## Val-Val-Lys

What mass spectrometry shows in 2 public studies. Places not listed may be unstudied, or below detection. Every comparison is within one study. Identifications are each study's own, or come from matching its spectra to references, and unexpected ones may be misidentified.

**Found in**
• cecal contents (Mus musculus): 1 study
• large intestine contents (Mus musculus): 1 study
• large intestine contents (Mus musculus with Eggerthella lenta): 1 study
• small intestine contents (Mus musculus): 1 study
• small intestine contents (Mus musculus with Eggerthella lenta): 1 study
• small intestine lumen (microbial community with Homo sapiens): 1 study
• stool (microbial community with Homo sapiens): 1 study